Title: PC 18:1_14:2

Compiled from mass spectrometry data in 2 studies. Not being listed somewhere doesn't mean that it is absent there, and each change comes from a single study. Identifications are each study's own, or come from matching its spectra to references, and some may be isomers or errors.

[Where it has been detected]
* superior frontal grey matter (Homo sapiens)  1 study
* superior frontal white matter (Homo sapiens)  1 study
* superior parietal grey matter (Homo sapiens)  1 study
* superior parietal white matter (Homo sapiens)  1 study
* bone marrow-derived macrophages (Mus musculus)  1 study